**TOE1, Target of EGR1 protein 1, Homo sapiens (entries 1 to 256 of 512)**

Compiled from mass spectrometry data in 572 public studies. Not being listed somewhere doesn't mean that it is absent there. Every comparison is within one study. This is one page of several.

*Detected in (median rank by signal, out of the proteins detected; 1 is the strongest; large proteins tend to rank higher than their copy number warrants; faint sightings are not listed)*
* HEL cells | rank 770 of 5500 (1 study)
* LP-1 cells | rank 1200 of 8100 (1 study)
* midbrain organoids | rank 1100 of 6300 (1 study)
* OPM-2 cells | rank 1300 of 8100 (1 study)
* 1BR3-hTERT cells | rank 1400 of 7400 (1 study)
* colon cancer cells | rank 1400 of 6100 (1 study)
* KYSE-270 cells | rank 1600 of 8300 (1 study)
* MEG-01 cells | rank 1600 of 7300 (2 studies, 1300 to 1800)
* CD8+ CAR-T cells | rank 1500 of 6400 (1 study)
* 1321N1 cells | rank 2000 of 11000 (1 study)
* stem cell-derived cerebral organoids | rank 1400 of 5600 (1 study)
* lymphoma cell lines | rank 1900 of 9100 (1 study)
* NCI-H660 cells | rank 2000 of 9500 (1 study)
* A375R cells | rank 1500 of 5600 (1 study)
* KM12L4a cells | rank 1600 of 5600 (1 study)
* valve interstitial cells | rank 1800 of 7600 (1 study)
* NCI-H1568 cells | rank 1800 of 7200 (1 study)
* DAOY cells | rank 1600 of 5900 (2 studies, 1000 to 2300)
* NCI-H929 cells | rank 2000 of 8500 (1 study)
* LPS141 cells | rank 1800 of 6600 (1 study)
* LM2 cells | rank 2000 of 7400 (1 study)
* SK-MEL-147 cells | rank 2100 of 8000 (1 study)
* OVCAR-8 cells | rank 2000 of 6600 (1 study)
* Ewing sarcoma xenograft tumors (Homo sapiens with Mus musculus) | rank 1800 of 5600 (1 study)
* THP-1 cells (Homo sapiens with Semliki Forest virus) | rank 1700 of 4900 (1 study)
* 143B cells | rank 1700 of 4500 (1 study)
* embryoid bodies | rank 2100 of 7200 (1 study)
* KM12 cells | rank 1800 of 5500 (2 studies, 900 to 2800)
* LS180 cells | rank 2600 of 11000 (1 study)
* COR-L24 cells | rank 2300 of 8500 (1 study)
* VM-Cub-1 cells | rank 1200 of 2400 (1 study)
* HEL92.1.7 cells | rank 1900 of 5800 (1 study)
* SK-MEL-2 cells | rank 2100 of 6600 (1 study)
* SK-BR-3 cells | rank 1900 of 5700 (2 studies, 1700 to 2100)
* MDA-MB-231-LM2 cells | rank 2000 of 5600 (1 study)
* SU.86.86 cells | rank 2300 of 7900 (1 study)
* EGI-1 cells | rank 2000 of 5800 (1 study)
* H460 cells | rank 2200 of 6500 (1 study)
* K562 cells | rank 2100 of 6000 (22 studies, middle half 1800 to 2700)
* RD cells | rank 2300 of 7700 (2 studies, 2000 to 2700)
* JJN-3 cells | rank 2500 of 8400 (1 study)
* HMy2.C1R cells | rank 2400 of 7700 (1 study)
* Flp-In 293 cells | rank 2400 of 7700 (1 study)
* blastocyst | rank 2100 of 5800 (1 study)
* MO3.13 cells | rank 1400 of 2400 (2 studies, 1100 to 1600)
* A431 cells | rank 2600 of 8000 (2 studies, 1300 to 3800)
* MOLM-13 cells | rank 2000 of 4800 (4 studies, 930 to 3600)
* OCI-Ly1 cells | rank 2600 of 7900 (1 study)
* THP-1 cells | rank 2200 of 5500 (14 studies, middle half 1700 to 2600)
* MDA-MB-468 cells | rank 2200 of 5600 (5 studies, 1600 to 3400)
* CD4+ T cells | rank 2600 of 7700 (2 studies, 1400 to 3800)
* HPAC cells | rank 2300 of 6100 (1 study)
* 1411H cells | rank 1400 of 2100 (1 study)
* OV231 cells | rank 2500 of 7200 (1 study)
* SW1710 cells | rank 1500 of 2500 (1 study)
* giant cell tumor of bone cells | rank 2500 of 7000 (1 study)
* NT2-D1 cells | rank 2100 of 4800 (1 study)
* U1 cells (Homo sapiens with Human immunodeficiency virus 1) | rank 2400 of 6400 (1 study)
* MelJuSo cells | rank 2500 of 6700 (1 study)
* pluripotent stem cells | rank 2300 of 5600 (1 study)
* Huh7 cells (Homo sapiens with MERS coronavirus) | rank 2500 of 6900 (1 study)
* Huh7 cells (Homo sapiens with Severe acute respiratory syndrome coronavirus 2) | rank 2400 of 5900 (2 studies, 1800 to 2900)
* RD cells (Homo sapiens with Enterovirus A71) | rank 1600 of 2600 (1 study)
* MV4-11 cells | rank 2600 of 7000 (4 studies, 2300 to 3000)
* Flp-In T-REx 293 cells | rank 2800 of 8300 (1 study)
* SupT1 cells | rank 1500 of 2300 (1 study)
* HBLAK cells | rank 1500 of 2400 (1 study)
* SK-MEL-28 cells | rank 2600 of 7000 (2 studies, 1900 to 3300)
* Panc 10.05 cells | rank 2300 of 5500 (1 study)
* NALM-6 cells | rank 2800 of 8100 (1 study)
* U937 cells | rank 2400 of 5800 (5 studies, 2000 to 2600)
* 293T cells | rank 2700 of 7600 (1 study)
* 293T cells (Homo sapiens with Severe acute respiratory syndrome coronavirus 2) | rank 2700 of 7600 (1 study)
* RKO cells | rank 2400 of 5900 (7 studies, 1600 to 3100)
* TEX cells | rank 2600 of 6800 (1 study)
* KBM-7 cells | rank 2800 of 7500 (1 study)
* 451Lu cells | rank 2000 of 4000 (1 study)
* LN-229 cells | rank 1700 of 2900 (1 study)
* hematopoietic stem cells | rank 1900 of 3500 (1 study)
* GP2d cells | rank 2500 of 6200 (1 study)
* MDA-MB-415 cells | rank 2000 of 4000 (1 study)
* LM3 cells | rank 2300 of 5300 (1 study)
* LS174T cells | rank 2200 of 4700 (2 studies)
* U2OS cells | rank 2600 of 6600 (13 studies, middle half 2100 to 3000)
* trophectoderm-like cells | rank 3000 of 8600 (1 study)
* fibroblasts | rank 2800 of 7300 (3 studies, 1800 to 4200)
* Jurkat cells | rank 2600 of 6500 (15 studies, middle half 2400 to 2900)
* ERα-CALUX cells | rank 2300 of 4700 (1 study)
* hESC-derived organoids | rank 2800 of 7200 (1 study)
* AsPC-1 cells | rank 2700 of 6700 (1 study)
* soleus muscle | rank 2500 of 5800 (1 study)
* LNCaP cells | rank 2700 of 6600 (3 studies, 2300 to 2900)
* SET-2 cells | rank 2500 of 5900 (1 study)
* iPSC-derived cardiomyocytes | rank 3100 of 8600 (2 studies, 2000 to 4100)
* SW1463 cells | rank 3100 of 8600 (1 study)
* iPSC-derived neurons | rank 3000 of 8100 (3 studies, 2400 to 5300)
* HUVEC-CS cells | rank 2600 of 5900 (1 study)
* SW620 cells | rank 2700 of 6700 (4 studies, 2400 to 4600)
* ES-2 cells | rank 2300 of 4800 (1 study)
* PEO1 cells | rank 2600 of 6300 (1 study)
* AC16 cells | rank 2700 of 6500 (2 studies, 2300 to 3100)
* SUM159PT cells | rank 2600 of 6000 (4 studies, 1700 to 3600)
* bladder cancer cell lines | rank 2300 of 4900 (1 study)
* prostate cancer cells | rank 3300 of 9600 (1 study)
* OCI-AML2 cells | rank 2400 of 5200 (2 studies, 2400 to 2500)
* OV81.2 cells | rank 2800 of 7200 (1 study)
* MNT-1 cells | rank 2600 of 5800 (2 studies, 1500 to 3600)
* CHME3 cells | rank 2100 of 3800 (1 study)
* TIG-3 cells | rank 2800 of 6700 (1 study)
* SW480 and SW620 cells | rank 2100 of 3700 (1 study)
* HEK293 cells | rank 2900 of 7100 (31 studies, middle half 2500 to 3300)
* HCT-15 cells | rank 2500 of 5400 (1 study)
* A375 cells | rank 2700 of 6100 (11 studies, middle half 2200 to 3100)
* RPMI-8226 cells | rank 2700 of 6200 (2 studies, 2500 to 2900)
* PSN1 cells | rank 3200 of 8900 (1 study)
* induced pluripotent stem cells | rank 3000 of 7700 (14 studies, middle half 2600 to 3600)
* cultured cancer cells | rank 3100 of 8300 (1 study)
* osteosarcoma cells | rank 2900 of 7100 (1 study)
* UT-7 cells | rank 2600 of 5900 (1 study)
* mobilized peripheral blood CD34+ cells | rank 3200 of 8300 (1 study)
* HEK293 Flp-In cells | rank 3200 of 8400 (1 study)
* CaOV3 cells | rank 2500 of 5000 (1 study)
* A2780 cells | rank 3000 of 7300 (3 studies, 2400 to 3100)
* SiHa cells (Homo sapiens with Human papillomavirus type 16) | rank 2200 of 3900 (1 study)
* KM12SM cells | rank 2900 of 6700 (1 study)
* embryonic stem cells | rank 3000 of 7200 (5 studies, 2600 to 3900)
* DLD-1 cells | rank 2400 of 4600 (7 studies, 1500 to 3300)
* OVCAR-3 cells | rank 3300 of 8700 (2 studies, 3100 to 3500)
* MOLT-4 cells | rank 2700 of 5600 (2 studies, 2500 to 2800)
* HT-1080 cells | rank 2900 of 6600 (4 studies, 2000 to 3600)
* KG-1a cells | rank 2700 of 6000 (1 study)
* SCaBER cells | rank 2600 of 5400 (1 study)
* Ishikawa cells | rank 2600 of 5400 (2 studies, 2500 to 2800)
* RC-K8 cells | rank 3200 of 7800 (1 study)
* KG-1 cells | rank 2800 of 6000 (1 study)
* HaCaT cells | rank 3000 of 7100 (4 studies, 2300 to 3600)
* MDA-MB-231 cells | rank 2700 of 5700 (19 studies, middle half 2300 to 3300)
* HT-29 cells | rank 3100 of 7500 (5 studies, 2400 to 4100)
* T-ALL cells | rank 3100 of 7500 (1 study)
* CCRF-CEM cells | rank 2200 of 3600 (1 study)
* NCI-H292 cells | rank 2800 of 6000 (1 study)
* Ramos cells | rank 2400 of 4500 (3 studies, 2100 to 3500)
* CD8+ T cells | rank 2000 of 2900 (1 study)
* HEK293T cells | rank 2900 of 6200 (29 studies, middle half 2500 to 3300)
* neural progenitor cells | rank 3100 of 7300 (3 studies, 2700 to 4200)
* BLM cells | rank 3200 of 7700 (1 study)
* PLB-985 cells | rank 2800 of 5900 (1 study)
* MEL202 R625G-DEG cells | rank 3300 of 7900 (1 study)
* glioma stem cells | rank 3400 of 8500 (2 studies, 1800 to 5100)
* A673 cells | rank 2900 of 5900 (2 studies, 2800 to 2900)
* PANC-1 cells | rank 3200 of 7200 (4 studies, 2500 to 3800)
* SD-1 cells | rank 2800 of 5700 (1 study)
* hepatocytes | rank 2700 of 5200 (2 studies, 2600 to 2800)
* Calu-3 cells (Homo sapiens with Severe acute respiratory syndrome coronavirus 2) | rank 3200 of 7400 (3 studies, 3100 to 4900)
* OCI-AML5 cells | rank 2900 of 5900 (1 study)
* neural stem cells | rank 3500 of 8400 (2 studies, 2900 to 4000)
* 22Rv1 cells | rank 3000 of 6300 (4 studies, 1700 to 3500)
* ovarian clear cell carcinoma cells | rank 3000 of 6100 (1 study)
* SW480 cells | rank 3300 of 7400 (6 studies, 2300 to 4800)
* T cells | rank 2500 of 4200 (4 studies, 2000 to 3100)
* A549 cells (Homo sapiens with Severe acute respiratory syndrome coronavirus 2) | rank 2600 of 4500 (1 study)
* A1847 cells | rank 2500 of 4400 (1 study)
* T-REx-293 cells | rank 3200 of 7100 (2 studies, 3000 to 3400)
* leukemic stem/progenitor cells | rank 3400 of 7800 (1 study)
* 2102Ep cells | rank 2200 of 3200 (1 study)
* KARPAS-45 cells | rank 2200 of 3400 (1 study)
* monocyte-derived macrophages | rank 3100 of 6300 (2 studies, 2300 to 3900)
* RH36 cells | rank 2500 of 4300 (1 study)
* SK-MEL-239 cells | rank 2700 of 4700 (1 study)
* MOLT-16 cells | rank 2300 of 3400 (1 study)
* HPB-ALL cells | rank 2200 of 3200 (1 study)
* SaOS-2 cells | rank 2900 of 5400 (2 studies, 2300 to 3500)
* HAP1 cells | rank 3300 of 7100 (10 studies, middle half 3000 to 3500)
* T24 cells | rank 3000 of 5700 (3 studies, 2000 to 3600)
* JHOC-5 cells | rank 3200 of 6900 (2 studies, 3100 to 3400)
* A549 cells (Homo sapiens with Influenza A virus) | rank 3300 of 7100 (2 studies, 3100 to 3500)
* MIA PaCa-2 cells | rank 3100 of 6100 (7 studies, 1700 to 3700)
* bone marrow mesenchymal stem cells | rank 3300 of 7100 (1 study)
* HepG2 cells | rank 3500 of 7700 (13 studies, middle half 3100 to 3900)
* hTERT RPE-1 cells | rank 3500 of 7800 (2 studies, 3400 to 3600)
* MM.1S cells | rank 3100 of 5900 (7 studies, 2000 to 3700)
* CD34+ hematopoietic stem/progenitor cells | rank 3400 of 7000 (1 study)
* Caco-2 cells | rank 3400 of 7100 (2 studies, 2900 to 3900)
* bone marrow stromal stem cells | rank 2400 of 3700 (1 study)
* A549 cells (Homo sapiens with Human adenovirus C serotype 5) | rank 3000 of 5600 (1 study)
* pancreatic stellate cells | rank 2600 of 4200 (1 study)
* Huh7 cells | rank 3500 of 7400 (9 studies, middle half 2700 to 3900)
* TT cells | rank 3700 of 8100 (1 study)
* DU145 cells | rank 3200 of 6000 (1 study)
* brain endothelial cells | rank 3800 of 8500 (1 study)
* peripheral blood leukemia cells | rank 3100 of 5600 (3 studies, 3000 to 3200)
* induced hepatocytes | rank 3100 of 5900 (1 study)
* SIG-M5 cells | rank 3100 of 5800 (1 study)
* LOUCY cells | rank 2500 of 3600 (1 study)
* foreskin fibroblasts | rank 3500 of 7200 (1 study)
* cancer cell lines | rank 3400 of 6900 (2 studies, 3200 to 3600)
* OECM-1 cells | rank 3400 of 6700 (1 study)
* patient-derived tumoroids | rank 3300 of 6600 (1 study)
* iPSC-derived cardiac cells | rank 3400 of 6800 (1 study)
* JeKo-1 cells | rank 3100 of 5500 (1 study)
* HSMM-C3 cells | rank 2700 of 4100 (1 study)
* Caco-2 cells (Homo sapiens with Severe acute respiratory syndrome coronavirus 2) | rank 3300 of 6300 (2 studies, 2900 to 3600)
* iPSC-derived endothelial cells | rank 3400 of 6700 (1 study)
* cultured breast cell line | rank 3500 of 6900 (1 study)
* HMC3 cells | rank 3700 of 8100 (2 studies, 3200 to 4200)
* GAMG cells | rank 3600 of 7400 (1 study)
* KM12C cells | rank 3400 of 6800 (1 study)
* Hs 578T cells | rank 3100 of 5600 (2 studies, 2500 to 3800)
* acute myeloid leukemia cells | rank 2700 of 4300 (1 study)
* H9 embryonic stem cells | rank 2800 of 4600 (1 study)
* THP-1 macrophages (Homo sapiens with Vaccinia virus) | rank 3500 of 7200 (1 study)
* medulloblastoma tumor | rank 3800 of 8300 (1 study)
* peripheral blood AML blasts | rank 3100 of 5500 (1 study)
* ME-1 cells | rank 3200 of 5800 (1 study)
* OCI-AML3 cells | rank 3000 of 5200 (2 studies, 2800 to 3200)
* HL-60 cells | rank 3100 of 5400 (3 studies, 1900 to 3100)
* AML cells | rank 3200 of 6000 (3 studies, 3200 to 3700)
* Hep3B2.1-7 cells | rank 3400 of 6600 (1 study)
* OVSAHO cells | rank 3000 of 5000 (1 study)
* glioblastoma cells | rank 3000 of 5200 (2 studies, 2200 to 3900)
* KMS-34 cells | rank 2900 of 4700 (1 study)
* Ewing sarcoma cells | rank 3600 of 7300 (1 study)
* HUVEC | rank 3700 of 7500 (4 studies, 3300 to 4000)
* HCT116 cells | rank 3400 of 6300 (19 studies, middle half 3000 to 3700)
* ChiPS4 cells | rank 2600 of 3900 (1 study)
* NCI-H2030 cells | rank 3200 of 5600 (2 studies, 3100 to 3300)
* fibroblasts (Homo sapiens with human cytomegalovirus) | rank 3400 of 6600 (1 study)
* Huh7 cells (Homo sapiens with SARS coronavirus) | rank 3400 of 6500 (1 study)
* MD55A3 cells | rank 3700 of 7700 (1 study)
* cervical squamous cell carcinoma cells | rank 3400 of 6300 (1 study)
* IGROV1 cells | rank 3100 of 5200 (1 study)
* urothelial cells (Homo sapiens with BK polyomavirus) | rank 3700 of 7500 (1 study)
* UM-UC-3 cells | rank 2800 of 4100 (2 studies, 2100 to 3400)
* LX-2 cells | rank 3700 of 7300 (2 studies, 2900 to 4400)
* PC-3 cells | rank 3600 of 7200 (6 studies, 2700 to 4200)
* double-positive cells | rank 3300 of 5800 (1 study)
* urothelial cells | rank 3700 of 7500 (1 study)
* aortic endothelial cells | rank 4000 of 8600 (1 study)
* QBI-293 cells | rank 3600 of 7000 (1 study)
* DKFZ-BT40 cells | rank 3300 of 5600 (1 study)
* fibroblasts (Homo sapiens with Human betaherpesvirus 5) | rank 3600 of 6900 (1 study)
* SK-N-BE(2) cells | rank 3500 of 6600 (2 studies, 3200 to 3900)
* mammary xenograft tumor (Homo sapiens with Mus musculus) | rank 3900 of 8100 (1 study)
* HFFF-TERT fibroblasts | rank 3600 of 6900 (2 studies, 2800 to 4400)
* CD4+ CAR-T cells | rank 3100 of 5100 (1 study)
* Kasumi-1 cells | rank 2800 of 4200 (3 studies, 1700 to 3100)
* H441 cells | rank 3800 of 7600 (1 study)
* MCF10A cells | rank 3700 of 7200 (5 studies, 1200 to 4000)
* AC16 cells (Homo sapiens with Severe acute respiratory syndrome coronavirus 2) | rank 2900 of 4400 (1 study)
* pelvis | rank 3200 of 5400 (1 study)
* HFFF-TERT fibroblasts (Homo sapiens with Vaccinia virus) | rank 3700 of 6900 (2 studies, 2800 to 4500)
* melanoma cells | rank 3800 of 7400 (1 study)
* LS1034 cells | rank 4000 of 7900 (1 study)
* H4 cells | rank 3200 of 5100 (1 study)
* neurons | rank 3400 of 5800 (1 study)
* BJ-5ta cells | rank 3600 of 6400 (1 study)